Title: PBANKA_0619200 (secreted ookinete protein, putative), Plasmodium berghei

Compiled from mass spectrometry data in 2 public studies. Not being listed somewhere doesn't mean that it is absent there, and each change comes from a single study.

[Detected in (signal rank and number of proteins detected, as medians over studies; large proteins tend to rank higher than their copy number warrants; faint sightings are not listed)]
zygotes | #210 of 1200 (1 study)
salivary gland (Anopheles gambiae with Plasmodium berghei) | #1100 of 3000 (1 study)

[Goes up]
Plasmodium berghei infection vs uninfected, in salivary glands of adult female Anopheles gambiae mosquitoes: quantified only in P. berghei infected (n=3)